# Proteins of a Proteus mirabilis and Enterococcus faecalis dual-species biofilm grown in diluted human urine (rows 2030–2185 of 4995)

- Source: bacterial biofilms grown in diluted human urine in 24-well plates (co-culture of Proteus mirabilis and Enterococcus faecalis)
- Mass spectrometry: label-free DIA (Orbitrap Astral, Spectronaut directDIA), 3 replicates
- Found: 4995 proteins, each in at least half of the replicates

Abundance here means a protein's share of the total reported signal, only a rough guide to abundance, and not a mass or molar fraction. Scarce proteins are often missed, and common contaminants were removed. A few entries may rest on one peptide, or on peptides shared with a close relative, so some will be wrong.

| rank | id | name | matched species | share (ppm) | seen in |
| --- | --- | --- | --- | --- | --- |
| 2030 | WP_000090775.1 | 30S ribosomal protein S13 |  | 66 | 3/3 |
| 2031 | WP_012368796.1 | menaquinone-dependent protoporphyrinogen IX dehydrogenase |  | 66 | 3/3 |
| 2032 | WP_002355768.1 | pyridoxal phosphate-dependent aminotransferase |  | 66 | 3/3 |
| 2033 | WP_000259320.1 | glycolate permease GlcA |  | 66 | 3/3 |
| 2034 | WP_002355981.1 | PTS glucitol/sorbitol transporter subunit IIA |  | 66 | 3/3 |
| 2035 | WP_004247440.1 | amino acid ABC transporter permease |  | 66 | 3/3 |
| 2036 | WP_002381076.1 | YdbC family protein |  | 66 | 3/3 |
| 2037 | WP_012367512.1 |  |  | 66 | 3/3 |
| 2038 | secA | Protein translocase subunit SecA | Proteus mirabilis | 66 | 3/3 |
| 2039 | WP_002383402.1 | division/cell wall cluster transcriptional repressor MraZ |  | 66 | 3/3 |
| 2040 | WP_004243174.1 | 3-deoxy-7-phosphoheptulonate synthase |  | 65 | 3/3 |
| 2041 | WP_002413464.1 |  |  | 65 | 3/3 |
| 2042 | WP_004243230.1 | oligopeptide ABC transporter permease OppB |  | 65 | 3/3 |
| 2043 | WP_002356162.1 | class I SAM-dependent methyltransferase |  | 65 | 3/3 |
| 2044 | WP_002357706.1 | cell division protein ZapA |  | 65 | 3/3 |
| 2045 | WP_002373841.1 | energy-coupling factor transporter transmembrane protein EcfT |  | 65 | 3/3 |
| 2046 | WP_004245660.1 | Na/Pi cotransporter family protein |  | 65 | 3/3 |
| 2047 | WP_004246759.1 | OsmC family protein |  | 65 | 3/3 |
| 2048 | WP_002410037.1 |  |  | 65 | 3/3 |
| 2049 | dxr | 1-deoxy-D-xylulose 5-phosphate reductoisomerase | Proteus mirabilis | 65 | 3/3 |
| 2050 | WP_012368278.1 | glycoside hydrolase family 32 protein |  | 65 | 3/3 |
| 2051 | WP_012368708.1 | 5-amino-6-(5-phospho-D-ribitylamino)uracil phosphatase YigB |  | 65 | 3/3 |
| 2052 | WP_012368911.1 | hypothetical protein |  | 65 | 3/3 |
| 2053 | WP_012368655.1 | glycosyltransferase family 4 protein |  | 65 | 3/3 |
| 2054 | WP_002368172.1 | ribonuclease M5 |  | 65 | 3/3 |
| 2055 | WP_001295905.1 | arginine ABC transporter substrate-binding protein ArtJ |  | 65 | 3/3 |
| 2056 | WP_012368502.1 |  |  | 65 | 3/3 |
| 2057 | WP_004243954.1 | cupin domain-containing protein |  | 65 | 3/3 |
| 2058 | cmoB | tRNA U34 carboxymethyltransferase | Proteus mirabilis | 64 | 3/3 |
| 2059 | WP_012368592.1 | peptidoglycan glycosyltransferase/peptidoglycan DD-transpeptidase MrcA |  | 64 | 3/3 |
| 2060 | WP_004248153.1 | pyridoxal kinase PdxY |  | 64 | 3/3 |
| 2061 | WP_002388874.1 | endocarditis and biofilm-associated pilus major subunit EbpC |  | 64 | 3/3 |
| 2062 | WP_004247817.1 | exodeoxyribonuclease I |  | 64 | 3/3 |
| 2063 | WP_012367840.1 | acetolactate synthase AlsS |  | 64 | 3/3 |
| 2064 | WP_004248440.1 | CerR family C-terminal domain-containing protein |  | 64 | 3/3 |
| 2065 | WP_002375722.1 | endolytic transglycosylase MltG |  | 64 | 3/3 |
| 2066 | WP_002355337.1 | PTS sugar transporter subunit IIB |  | 64 | 3/3 |
| 2067 | WP_012368776.1 |  |  | 64 | 3/3 |
| 2068 | WP_012367665.1 |  |  | 64 | 3/3 |
| 2069 | WP_002382673.1 | flavodoxin |  | 64 | 3/3 |
| 2070 | WP_004244352.1 | 2-C-methyl-D-erythritol 4-phosphate cytidylyltransferase |  | 64 | 3/3 |
| 2071 | WP_002354723.1 | U32 family peptidase |  | 64 | 3/3 |
| 2072 | WP_004243477.1 | universal stress protein |  | 64 | 3/3 |
| 2073 | WP_014525065.1 |  |  | 64 | 3/3 |
| 2074 | WP_004243049.1 | protease SohB |  | 64 | 3/3 |
| 2075 | WP_012367767.1 | lipoprotein-releasing ABC transporter permease subunit LolC |  | 64 | 3/3 |
| 2076 | WP_012368074.1 |  |  | 64 | 3/3 |
| 2077 | WP_012368902.1 | addiction module antidote protein |  | 64 | 3/3 |
| 2078 | WP_002386098.1 | LemA family protein |  | 64 | 3/3 |
| 2079 | WP_002413506.1 |  |  | 64 | 3/3 |
| 2080 | WP_002354922.1 | Stp1/IreP family PP2C-type Ser/Thr phosphatase |  | 64 | 3/3 |
| 2081 | WP_004244829.1 | XTP/dITP diphosphatase |  | 63 | 3/3 |
| 2082 | WP_004244030.1 | bifunctional protein-disulfide isomerase/oxidoreductase DsbC |  | 63 | 3/3 |
| 2083 | WP_002378476.1 | polyprenyl synthetase family protein |  | 63 | 3/3 |
| 2084 | WP_004243811.1 | GNAT family acetyltransferase |  | 63 | 3/3 |
| 2085 | WP_004247250.1 | DNA polymerase III subunit gamma/tau |  | 63 | 3/3 |
| 2086 | WP_012367569.1 | sigma factor-binding protein Crl |  | 63 | 3/3 |
| 2087 | WP_004251102.1 | transferase |  | 63 | 3/3 |
| 2088 | WP_012367498.1 | bifunctional glutathionylspermidine amidase/synthase |  | 63 | 3/3 |
| 2089 | WP_012368002.1 | aminotransferase class I/II-fold pyridoxal phosphate-dependent enzyme |  | 63 | 3/3 |
| 2090 | WP_002356923.1 | glycosyltransferase family 2 protein |  | 63 | 3/3 |
| 2091 | WP_002382795.1 | 5-(carboxyamino)imidazole ribonucleotide synthase |  | 63 | 3/3 |
| 2092 | WP_004245054.1 | C4-dicarboxylate transporter DcuC |  | 63 | 3/3 |
| 2093 | WP_012368310.1 |  |  | 63 | 3/3 |
| 2094 | WP_012367927.1 | ABC-F family ATPase |  | 63 | 3/3 |
| 2095 | WP_012368301.1 |  |  | 63 | 3/3 |
| 2096 | WP_004245445.1 | D-glycero-beta-D-manno-heptose 1,7-bisphosphate 7-phosphatase |  | 63 | 3/3 |
| 2097 | WP_002396451.1 |  |  | 63 | 3/3 |
| 2098 | WP_002362677.1 | GMP reductase |  | 63 | 3/3 |
| 2099 | WP_012368661.1 | ADP-glyceromanno-heptose 6-epimerase |  | 63 | 3/3 |
| 2100 | WP_004242756.1 | zinc ABC transporter ATP-binding protein ZnuC |  | 63 | 3/3 |
| 2101 | WP_002354877.1 | trehalose operon repressor |  | 63 | 3/3 |
| 2102 | queA | S-adenosylmethionine:tRNA ribosyltransferase-isomerase | Proteus mirabilis | 63 | 3/3 |
| 2103 | WP_012367880.1 | MurR/RpiR family transcriptional regulator |  | 63 | 3/3 |
| 2104 | WP_004246415.1 | cell division protein FtsN, partial |  | 63 | 3/3 |
| 2105 | WP_004246852.1 | 23S rRNA (adenine(2030)-N(6))-methyltransferase RlmJ |  | 63 | 3/3 |
| 2106 | WP_012367704.1 |  |  | 63 | 3/3 |
| 2107 | WP_000165543.1 | tryptophan--tRNA ligase |  | 63 | 2/3 |
| 2108 | argP | HTH-type transcriptional regulator ArgP | Proteus mirabilis | 62 | 3/3 |
| 2109 | WP_002364575.1 | N-acetylmannosamine-6-phosphate 2-epimerase |  | 62 | 3/3 |
| 2110 | erpA | Iron-sulfur cluster insertion protein ErpA | Proteus mirabilis | 62 | 3/3 |
| 2111 | WP_004245440.1 | NRAMP family divalent metal transporter |  | 62 | 3/3 |
| 2112 | WP_012368606.1 |  |  | 62 | 3/3 |
| 2113 | WP_002356864.1 | VOC family protein |  | 62 | 3/3 |
| 2114 | WP_012368237.1 |  |  | 62 | 3/3 |
| 2115 | WP_004243291.1 | methylphosphonate esterase |  | 62 | 3/3 |
| 2116 | WP_004248875.1 | lysoplasmalogenase |  | 62 | 3/3 |
| 2117 | WP_004245402.1 | anaerobic glycerol-3-phosphate dehydrogenase subunit GlpC |  | 62 | 3/3 |
| 2118 | WP_004243281.1 | DUF305 domain-containing protein |  | 62 | 3/3 |
| 2119 | WP_012368813.1 | 2OG-Fe dioxygenase family protein |  | 62 | 3/3 |
| 2120 | WP_000090180.1 | glutathione ABC transporter substrate-binding protein GsiB |  | 62 | 2/3 |
| 2121 | WP_002356377.1 | iron export ABC transporter permease subunit FetB |  | 62 | 3/3 |
| 2122 | WP_014525063.1 |  |  | 62 | 3/3 |
| 2123 | WP_002381361.1 | ABC transporter ATP-binding protein |  | 62 | 3/3 |
| 2124 | WP_004248952.1 | trp operon repressor |  | 62 | 3/3 |
| 2125 | WP_012368728.1 | serine-type D-Ala-D-Ala carboxypeptidase |  | 62 | 3/3 |
| 2126 | WP_012368859.1 | MDR efflux pump AcrAB transcriptional activator RobA |  | 61 | 3/3 |
| 2127 | WP_002356409.1 | preprotein translocase subunit SecE |  | 61 | 3/3 |
| 2128 | WP_002385036.1 | hypothetical protein |  | 61 | 3/3 |
| 2129 | WP_001304525.1 |  |  | 61 | 2/3 |
| 2130 | WP_004247370.1 | putrescine-ornithine antiporter |  | 61 | 3/3 |
| 2131 | WP_000471858.1 | magnesium-translocating P-type ATPase |  | 61 | 3/3 |
| 2132 | WP_001025939.1 | DNA-binding transcriptional regulator OxyR |  | 61 | 2/3 |
| 2133 | WP_002413759.1 |  |  | 61 | 3/3 |
| 2134 | WP_002413957.1 |  |  | 61 | 3/3 |
| 2135 | WP_002356255.1 | RNA-binding S4 domain-containing protein |  | 61 | 3/3 |
| 2136 | WP_004248529.1 | FAD-dependent 2-octaprenylphenol hydroxylase |  | 61 | 3/3 |
| 2137 | WP_004246252.1 | octaprenyl diphosphate synthase |  | 61 | 3/3 |
| 2138 | WP_012367655.1 |  |  | 61 | 3/3 |
| 2139 | WP_004245455.1 | SDR family oxidoreductase |  | 61 | 3/3 |
| 2140 | pyrF | Orotidine 5'-phosphate decarboxylase | Proteus mirabilis | 61 | 3/3 |
| 2141 | WP_014524934.1 |  |  | 61 | 3/3 |
| 2142 | WP_004243466.1 | sodium:alanine symporter family protein |  | 61 | 3/3 |
| 2143 | WP_012368049.1 | universal stress protein |  | 61 | 3/3 |
| 2144 | WP_014524944.1 |  |  | 61 | 3/3 |
| 2145 | WP_002385718.1 | cell division protein |  | 61 | 3/3 |
| 2146 | WP_004247090.1 | endolytic transglycosylase MltG |  | 61 | 3/3 |
| 2147 | WP_002388647.1 |  |  | 61 | 3/3 |
| 2148 | WP_002356248.1 | transcription repressor NadR |  | 61 | 3/3 |
| 2149 | WP_004247647.1 | type VI secretion system baseplate subunit TssK |  | 60 | 3/3 |
| 2150 | WP_004245585.1 | DNA primase |  | 60 | 3/3 |
| 2151 | rex2 | Redox-sensing transcriptional repressor Rex 2 | Enterococcus faecalis | 60 | 3/3 |
| 2152 | WP_002413741.1 |  |  | 60 | 3/3 |
| 2153 | WP_002358723.1 | rhodanese-related sulfurtransferase |  | 60 | 3/3 |
| 2154 | WP_002413535.1 |  |  | 60 | 3/3 |
| 2155 | WP_012368788.1 | Sec-independent protein translocase protein TatB |  | 60 | 3/3 |
| 2156 | ispF | 2-C-methyl-D-erythritol 2,4-cyclodiphosphate synthase | Proteus mirabilis | 60 | 3/3 |
| 2157 | WP_002355273.1 | Cof-type HAD-IIB family hydrolase |  | 60 | 3/3 |
| 2158 | WP_002361196.1 | acyl-CoA synthetase |  | 60 | 3/3 |
| 2159 | WP_012368356.1 | AAA family ATPase |  | 60 | 3/3 |
| 2160 | WP_000133524.1 | aminopeptidase PepB |  | 60 | 3/3 |
| 2161 | WP_002356583.1 | glutamine amidotransferase |  | 60 | 3/3 |
| 2162 | WP_012367741.1 | DNA helicase IV |  | 60 | 3/3 |
| 2163 | WP_002360456.1 | ABC transporter ATP-binding protein/permease |  | 60 | 3/3 |
| 2164 | WP_004245080.1 | Lrp/AsnC family transcriptional regulator |  | 60 | 3/3 |
| 2165 | WP_001240896.1 | outer membrane protein assembly factor BamA |  | 60 | 3/3 |
| 2166 | WP_002413855.1 |  |  | 60 | 3/3 |
| 2167 | WP_012368325.1 |  |  | 60 | 3/3 |
| 2168 | WP_004243294.1 | glutamine amidotransferase |  | 59 | 3/3 |
| 2169 | WP_002387466.1 | diacylglycerol kinase family protein |  | 59 | 3/3 |
| 2170 | WP_002366213.1 | alpha/beta hydrolase family protein |  | 59 | 3/3 |
| 2171 | WP_004250409.1 | lactate utilization protein C |  | 59 | 3/3 |
| 2172 | WP_002385942.1 | magnesium-translocating P-type ATPase |  | 59 | 3/3 |
| 2173 | WP_000749899.1 | phosphoporin PhoE |  | 59 | 3/3 |
| 2174 | WP_001620144.1 |  |  | 59 | 3/3 |
| 2175 | WP_004244918.1 | MR/P fimbria adhesin subunit MrpH |  | 59 | 3/3 |
| 2176 | WP_002357976.1 | asparaginase |  | 59 | 3/3 |
| 2177 | WP_012368203.1 | hypothetical protein |  | 59 | 3/3 |
| 2178 | WP_012368230.1 | 8-oxo-dGTP diphosphatase MutT |  | 59 | 3/3 |
| 2179 | tusA | Sulfur carrier protein TusA | Proteus mirabilis | 59 | 3/3 |
| 2180 | WP_002360069.1 | Nramp family divalent metal transporter |  | 59 | 3/3 |
| 2181 | WP_002381830.1 | prolipoprotein diacylglyceryl transferase |  | 59 | 3/3 |
| 2182 | WP_002356483.1 | CYTH domain-containing protein |  | 59 | 3/3 |
| 2183 | WP_012367518.1 | IucA/IucC family protein |  | 59 | 3/3 |
| 2184 | WP_002359892.1 | glycosyltransferase family 2 protein |  | 59 | 3/3 |
| 2185 | WP_002355727.1 | holo-ACP synthase |  | 59 | 3/3 |